**CIPK26 CBL-interacting serine/threonine-protein kinase 26, Arabidopsis thaliana [Q84VQ3]**

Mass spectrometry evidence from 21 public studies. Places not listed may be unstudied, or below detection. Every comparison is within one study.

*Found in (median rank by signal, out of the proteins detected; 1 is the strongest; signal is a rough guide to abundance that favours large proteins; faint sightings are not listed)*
* cell suspension culture	rank 2200 of 4800 (1 study)
* leaf	rank 2000 of 3800 (2 studies, 1800 to 2100)
* whole plant	rank 2400 of 4500 (4 studies, 1800 to 4100)
* seedling	rank 2700 of 5600 (8 studies, middle half 2300 to 3200)
* shoot	rank 2900 of 5200 (4 studies, 2500 to 3700)
* root	rank 3400 of 5700 (4 studies, 2000 to 4500)
* seed	rank 4400 of 7800 (1 study)

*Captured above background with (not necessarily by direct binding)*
* anti-GFP pull-downs from 5-day-old Arabidopsis thaliana seedlings | TML-AP-2μ-linker-GFP pull-down vs Col-0 control pull-down | 2-fold (n=3)
* miniTurbo proximity-labelling pull-downs from Arabidopsis thaliana seedlings | NRL5-miniTurbo pull-down vs promoter-only YFP-miniTurbo, both on control plates | 3.9-fold (n=6)
* miniTurbo proximity-labelling pull-downs from Arabidopsis thaliana seedlings | NRL5 P335L-miniTurbo pull-down vs promoter-only YFP-miniTurbo, both on control plates | 2.7-fold (n=6)